Title: LOC111775633 Pro-cathepsin H, Equus caballus

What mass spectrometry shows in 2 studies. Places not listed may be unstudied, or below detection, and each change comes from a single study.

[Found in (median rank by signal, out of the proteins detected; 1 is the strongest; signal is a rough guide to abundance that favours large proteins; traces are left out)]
- myofibroblasts [rank 720 of 3200 (1 study)]
- superficial digital flexor tendon [rank 2500 of 4600 (1 study)]
- deep digital flexor tendon [rank 2400 of 3900 (1 study)]
- common digital extensor tendon [rank 2400 of 3800 (1 study)]

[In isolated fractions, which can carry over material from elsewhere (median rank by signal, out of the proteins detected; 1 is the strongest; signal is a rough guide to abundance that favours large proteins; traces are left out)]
- co-culture, culture medium [rank 180 of 600 (1 study)]